## Toxoplasma gondii TGGT1_408800 (NTPase) [S7UZL9]

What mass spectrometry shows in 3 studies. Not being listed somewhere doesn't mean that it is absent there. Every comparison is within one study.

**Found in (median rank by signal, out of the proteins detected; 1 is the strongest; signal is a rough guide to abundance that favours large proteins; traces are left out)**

- tachyzoites: no. 810 of 5300 (1 study)
- cultured cells: no. 930 of 2600 (1 study)

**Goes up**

- cultured human cells | Toxoplasma gondii infection vs uninfected | quantified only in infected (n=6)
- Toxoplasma gondii GT1 tachyzoites purified from infected human foreskin fibroblast cultures | iron depletion (deferoxamine) vs control | 1.6x (n=3)